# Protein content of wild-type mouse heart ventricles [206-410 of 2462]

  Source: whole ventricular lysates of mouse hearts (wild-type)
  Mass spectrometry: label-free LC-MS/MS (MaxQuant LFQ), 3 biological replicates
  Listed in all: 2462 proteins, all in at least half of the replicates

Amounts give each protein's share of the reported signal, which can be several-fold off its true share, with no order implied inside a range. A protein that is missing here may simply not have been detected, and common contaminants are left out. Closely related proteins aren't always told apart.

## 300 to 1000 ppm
Acyl-Coenzyme A dehydrogenase family, member 12 (Acad12); Acyl-coenzyme A thioesterase 13 (Acot13); Acyl-coenzyme A thioesterase 2, mitochondrial (Acot2); Acetyl-coenzyme A synthetase 2-like, mitochondrial (Acss1); Adenosine kinase (Adk); Inactive ADP-ribosyltransferase ARH2 (Adprhl1); Apoptosis-inducing factor 1, mitochondrial (Aifm1); aldose reductase (Akr1b10).
Aldehyde dehydrogenase, mitochondrial (Aldh2); Delta-1-pyrroline-5-carboxylate dehydrogenase, mitochondrial (Aldh4a1); Annexin A2 (Anxa2); Annexin A5 (Anxa5); Annexin (Anxa6); Apolipoprotein A-I (Apoa1); MICOS complex subunit Mic26 (Apoo); Aquaporin-1 (Aqp1).
ADP-ribosylation factor 1 (Arf1/Arf3/Arf2); Rho GDP-dissociation inhibitor 1 (Arhgdia); Sodium/potassium-transporting ATPase subunit beta-1 (Atp1b1); Plasma membrane calcium-transporting ATPase 4 (Atp2b4); ATP synthase F(0) complex subunit k, mitochondrial (Atp5mk); Methylglutaconyl-CoA hydratase, mitochondrial (Auh); BAG family molecular chaperone regulator 3 (Bag3); Branched-chain-amino-acid aminotransferase, mitochondrial (Bcat2).
D-beta-hydroxybutyrate dehydrogenase, mitochondrial (Bdh1); Flavin reductase (NADPH) (Blvrb); Bisphosphoglycerate mutase (Bpgm); Carbonic anhydrase 1 (Ca1); F-actin-capping protein subunit alpha-2 (Capza2); Caveolae-associated protein 1 (Cavin1); Caveolae-associated protein 2 (Cavin2); Cadherin-2 (Cdh2).
MICOS complex subunit Mic19 (Chchd3); CDGSH iron-sulfur domain-containing protein 1 (Cisd1); Cytoskeleton-associated protein 4 (Ckap4); Citramalyl-CoA lyase, mitochondrial (Clybl); Collagen alpha-1(VI) chain (Col6a1); Collagen, type VI, alpha 3 (Col6a3); Atypical kinase COQ8A, mitochondrial (Coq8a); Ubiquinone biosynthesis protein COQ9, mitochondrial (Coq9).
Cytochrome c oxidase subunit 7A2, mitochondrial (Cox7a2); Cytochrome c oxidase subunit 7B, mitochondrial (Cox7b); Cytochrome c oxidase subunit 7C, mitochondrial (Cox7c); Carnitine O-acetyltransferase (Crat); Cysteine-rich protein 2 (Crip2); Cathepsin D (Ctsd); Acyl-CoA-binding protein (Dbi); Lipoamide acyltransferase component of branched-chain alpha-keto acid dehydrogenase complex, mitochondrial (Dbt).
D-dopachrome decarboxylase (Ddt); Enoyl-CoA delta isomerase 2 (Eci2); Elongation factor 1-alpha 1 (Eef1a1); Elongation factor 2 (Eef2); EH domain-containing protein 2 (Ehd2); Eukaryotic initiation factor 4A-I (Eif4a1); Bifunctional epoxide hydrolase 2 (Ephx2); Oxaloacetate tautomerase Fahd2a, mitochondrial (Fahd2a).
Protein FAM162A (Fam162a); Four and a half LIM domains protein 2 (Fhl2); Filamin-C (Flnc); Rab GDP dissociation inhibitor beta (Gdi2); Lactoylglutathione lyase (Glo1); Glutamate dehydrogenase 1, mitochondrial (Glud1); Glyoxylate reductase/hydroxypyruvate reductase (Grhpr); Glutathione S-transferase kappa 1 (Gstk1).
Glutathione S-transferase Mu 2 (Gstm2); Glutathione S-transferase omega-1 (Gsto1); Glutathione S-transferase P 1 (Gstp1/Gstp2); Histone H1.0 (H1-0); Histone H1.3 (H1-3); Histone H1.4 (H1-4); 3-hydroxyisobutyrate dehydrogenase, mitochondrial (Hibadh); 3-hydroxyisobutyryl-CoA hydrolase, mitochondrial (Hibch).
Adenosine 5'-monophosphoramidase HINT1 (Hint1); Adenosine 5'-monophosphoramidase HINT2 (Hint2); Hexokinase-2 (Hk2); Heterogeneous nuclear ribonucleoproteins A2/B1 (Hnrnpa2b1); Hemopexin (Hpx); Hydroxysteroid dehydrogenase-like protein 2 (Hsdl2); Heat shock protein HSP 90-beta (Hsp90ab1); Endoplasmic reticulum chaperone BiP (Hspa5).
Heat shock protein beta-2 (Hspb2); Heat shock protein beta-7 (Hspb7); Basement membrane-specific heparan sulfate proteoglycan core protein (Hspg2); Igh protein (Igh-VJ558); Isochorismatase domain-containing protein 2A (Isoc2a); Integrin beta-1 (Itgb1); Isovaleryl-CoA dehydrogenase, mitochondrial (Ivd); Laminin subunit alpha-2 (Lama2).
Galectin-1 (Lgals1); Lon protease homolog, mitochondrial (Lonp1); Leucine-rich PPR motif-containing protein, mitochondrial (Lrpprc); Methylcrotonoyl-CoA carboxylase subunit alpha, mitochondrial (Mccc1); Glutathione S-transferase 3, mitochondrial (Mgst3); Macrophage migration inhibitory factor (Mif); Mitochondrial pyruvate carrier 2 (Mpc2); Moesin (Msn).
Mitochondrial carrier homolog 2 (Mtch2); Metaxin-2 (Mtx2); Myosin-14 (Myh14); Myosin-3 (Myh3); Myosin-7 (Myh7); Myosin-9 (Myh9); Myosin light chain 4 (Myl4); Myosin regulatory light chain 2, atrial isoform (Myl7).
Nascent polypeptide-associated complex subunit alpha, muscle-specific form (Naca); NADH-ubiquinone oxidoreductase chain 5 (ND5); NADH dehydrogenase [ubiquinone] 1 alpha subcomplex subunit 11 (Ndufa11); NADH dehydrogenase [ubiquinone] 1 alpha subcomplex subunit 5 (Ndufa5); NADH dehydrogenase [ubiquinone] 1 alpha subcomplex subunit 7 (Ndufa7); NADH dehydrogenase [ubiquinone] 1 alpha subcomplex subunit 8 (Ndufa8); NADH dehydrogenase [ubiquinone] 1 beta subcomplex subunit 1 (Ndufb1); NADH dehydrogenase [ubiquinone] 1 beta subcomplex subunit 2, mitochondrial (Ndufb2).
NADH dehydrogenase [ubiquinone] 1 beta subcomplex subunit 3 (Ndufb3); NADH dehydrogenase [ubiquinone] 1 beta subcomplex subunit 5, mitochondrial (Ndufb5); NADH dehydrogenase [ubiquinone] 1 beta subcomplex subunit 6 (Ndufb6); NADH dehydrogenase [ubiquinone] 1 beta subcomplex subunit 7 (Ndufb7); NADH dehydrogenase [ubiquinone] 1 beta subcomplex subunit 8, mitochondrial (Ndufb8); NADH dehydrogenase [ubiquinone] iron-sulfur protein 6, mitochondrial (Ndufs6); NADH dehydrogenase [ubiquinone] iron-sulfur protein 8, mitochondrial (Ndufs8); NADH:ubiquinone oxidoreductase core subunit V3 (Ndufv3).
Nebulette (Nebl); Nidogen-1 (Nid1); NAD(P) transhydrogenase, mitochondrial (Nnt); Nuclear transport factor 2 (Nutf2); 2-oxoglutarate dehydrogenase-like, mitochondrial (Ogdhl); Parkinson disease protein 7 homolog (Park7); Propionyl-CoA carboxylase beta chain, mitochondrial (Pccb); Protein disulfide-isomerase A3 (Pdia3).
PDZ and LIM domain protein 5 (Pdlim5); Phosphoribosylformylglycinamidine synthase (Pfas); Profilin-1 (Pfn1); Phosphoglycerate mutase 1 (Pgam1); Phosphoglucomutase-1 (Pgm1); Prohibitin 1 (Phb1); Perilipin-3 (Plin3); Phospholamban (Pln).
Inorganic pyrophosphatase 2, mitochondrial (Ppa2); Serine/threonine-protein phosphatase 2A 65 kDa regulatory subunit A alpha isoform (Ppp2r1a); Peroxiredoxin-2 (Prdx2); 26S proteasome non-ATPase regulatory subunit 4 (Psmd4); 26S proteasome non-ATPase regulatory subunit 7 (Psmd7); Ras-related protein Rab-6A (Rab6a/Rab6b); Receptor expression-enhancing protein 5 (Reep5); Large ribosomal subunit protein uL3-like (Rpl3l).
Large ribosomal subunit protein P1 (Rplp1); Small ribosomal subunit protein uS2 (Rpsa); Ryanodine receptor 2 (Ryr2); Protein S100-A1 (S100a1); Sorting and assembly machinery component 50 homolog (Samm50); Succinate dehydrogenase cytochrome b560 subunit, mitochondrial (Sdhc); Methanethiol oxidase (Selenbp1/Selenbp2); Alpha-1-antitrypsin 1-5 (Serpina1e).
Serine protease inhibitor A3K (Serpina3k); Mitochondrial carnitine/acylcarnitine carrier protein (Slc25a20); Small muscular protein (Smpx); Histone-lysine N-methyltransferase Smyd1 (Smyd1); Sorbin and SH3 domain-containing protein 2 (Sorbs2); Sepiapterin reductase (Spr); Spectrin beta chain, non-erythrocytic 1 (Sptbn1); SUN domain-containing protein 2 (Sun2).
Protein-glutamine gamma-glutamyltransferase 2 (Tgm2); Mitochondrial import inner membrane translocase subunit Tim13 (Timm13); Talin-1 (Tln1); Tropomodulin-1 (Tmod1); Thymosin beta-4 (Tmsb4x); Tropomyosin beta chain (Tpm2); Tripeptidyl-peptidase 2 (Tpp2); Tripartite motif-containing protein 72 (Trim72).
Elongation factor Tu, mitochondrial (Tufm); Ubiquitin-conjugating enzyme E2 N (Ube2n); Vinculin (Vcl); Transitional endoplasmic reticulum ATPase (Vcp); Vimentin (Vim); von Willebrand factor A domain-containing protein 8 (Vwa8); WD repeat-containing protein 1 (Wdr1); 14-3-3 protein gamma (Ywhag).
14-3-3 protein zeta/delta (Ywhaz).

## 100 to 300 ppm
CD151 antigen (Cd151); Carboxylesterase 1D (Ces1d); Clathrin heavy chain 1 (Cltc); Dehydrogenase/reductase SDR family member 4 (Dhrs4); Dihydropyrimidinase-related protein 2 (Dpysl2); Desmoplakin (Dsp); EH domain-containing protein 4 (Ehd4); Filamin-binding LIM protein 1 (Fblim1); Filamin-A (Flna); Ferritin heavy chain (Fth1); Vitamin D-binding protein (Gc); (3R)-3-hydroxyacyl-CoA dehydrogenase (Hsd17b8).
Kynurenine--oxoglutarate transaminase 3 (Kyat3); Laminin subunit beta-2 (Lamb2); Laminin subunit gamma-1 (Lamc1); Myosin light chain kinase 3 (Mylk3); Neutral cholesterol ester hydrolase 1 (Nceh1); Ornithine aminotransferase, mitochondrial (Oat); Dynamin-like GTPase OPA1, mitochondrial (Opa1); Plectin (Plec); Prostaglandin reductase-3 (Ptgr3); Ras-related protein Rap-1A (Rap1a); Large ribosomal subunit protein uL30 (Rpl7); Succinate dehydrogenase [ubiquinone] cytochrome b small subunit, mitochondrial (Sdhd).
Spectrin alpha chain, non-erythrocytic 1 (Sptan1); Succinate--CoA ligase [GDP-forming] subunit beta, mitochondrial (Suclg2); Ubiquitin-conjugating enzyme E2 L3 (Ube2l3); UTP--glucose-1-phosphate uridylyltransferase (Ugp2).